# GLYMA_11G015100 11-beta-hydroxysteroid dehydrogenase-like 5, Glycine max

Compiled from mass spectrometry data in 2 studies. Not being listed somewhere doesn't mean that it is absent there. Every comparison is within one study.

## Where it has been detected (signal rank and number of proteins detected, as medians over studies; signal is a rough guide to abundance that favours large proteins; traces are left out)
• miso (microbial community with Glycine max)  rank 170 of 1200 (1 study)
• tofu  rank 480 of 1300 (1 study)
• radicle  rank 2000 of 3100 (1 study)

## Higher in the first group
• 50 mM CaCl2 vs water — radicles of germinating soybean seeds — 3.3× (n=3)